**Heat shock 70 kDa protein 1 (HSPA1), Canis lupus [Q7YQC6]**

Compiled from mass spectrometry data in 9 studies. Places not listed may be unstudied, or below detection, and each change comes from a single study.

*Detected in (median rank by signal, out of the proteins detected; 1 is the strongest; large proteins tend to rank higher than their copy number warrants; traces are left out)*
mammary tumor  #110 of 2000 (1 study)
MDCK cells (Canis lupus familiaris with Influenza A virus)  #150 of 1300 (1 study)
mammary gland stroma  #78 of 160 (1 study)
SI-6 cells (Canis lupus familiaris with Influenza A virus)  #300 of 1300 (1 study)

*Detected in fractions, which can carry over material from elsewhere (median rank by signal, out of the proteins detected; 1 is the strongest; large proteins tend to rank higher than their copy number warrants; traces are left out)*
dog uterine stromal cells, extracellular vesicles  #7 of 2200 (1 study)
adipose-derived mesenchymal stem cells, culture medium  #100 of 580 (2 studies, 29 to 180)
MDCK cells, extracellular vesicles  #220 of 780 (1 study)

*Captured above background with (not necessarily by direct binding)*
streptavidin pull-downs from canine MDCK cells stably expressing OSBP-TurboID-HA vs streptavidin pull-downs from wild-type canine MDCK cells without TurboID; OSBP-TurboID vs wild-type cells without TurboID: 4.4× (n=3)

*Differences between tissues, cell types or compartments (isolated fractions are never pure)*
pooled cerebrospinal fluid from dogs; SEC fraction 3 (EV-enriched) vs intact CSF: 70× higher (n=3)
pooled cerebrospinal fluid from dogs; SEC fraction 3 vs SEC fraction 4: 3.2× higher (n=3)
pooled cerebrospinal fluid from dogs; SEC fraction 3 vs SEC fraction 5: 15× higher (n=3)